Title: VIT_02s0025g04340 (Thaumatin-like protein) in Vitis vinifera [F6HUH2]

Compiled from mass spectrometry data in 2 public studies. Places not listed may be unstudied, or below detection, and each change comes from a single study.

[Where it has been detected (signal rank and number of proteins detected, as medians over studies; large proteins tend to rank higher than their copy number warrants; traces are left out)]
berry skin — #460 of 1000 (1 study)

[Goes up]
veraison vs pre-veraison — berry mesocarp of Niagara Rosada grapevine — 2.5× (n=3)
post-veraison vs pre-veraison — berry mesocarp of Niagara Rosada grapevine — 6.9× (n=3)
post-veraison vs veraison — berry mesocarp of Niagara Rosada grapevine — 2.8× (n=3)